# PNRC2, Proline-rich nuclear receptor coactivator 2 in Homo sapiens

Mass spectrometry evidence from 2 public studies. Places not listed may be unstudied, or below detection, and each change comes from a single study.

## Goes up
MG132 vs DMSO in cysteine-free medium — human HEK293T cells — quantified only in MG132 cys-free (n=4)
100 nM carfilzomib (4 h) vs DMSO — human OPM2 multiple myeloma cells — 2.5× (n=3)
3 nM carfilzomib (16 h) vs DMSO — human OPM2 multiple myeloma cells — 2× (n=3)